# Mus musculus Mek4b – MEK4b [Q8K4X6]

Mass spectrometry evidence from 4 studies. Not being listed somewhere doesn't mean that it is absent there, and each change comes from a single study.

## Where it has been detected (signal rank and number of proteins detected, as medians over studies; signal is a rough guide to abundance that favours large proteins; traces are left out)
B cells; #3000 of 7500 (1 study)
thalamus; #3400 of 8800 (1 study)
prefrontal cortex; #3300 of 6200 (1 study)

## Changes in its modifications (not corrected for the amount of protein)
S410 phosphorylation (Q8K4X6): 32 °C vs 37 °C, both in 350 mOsm/l medium, in quiescent primary lung fibroblasts from mice, grown to confluence in culture: 1.9× higher (n=2)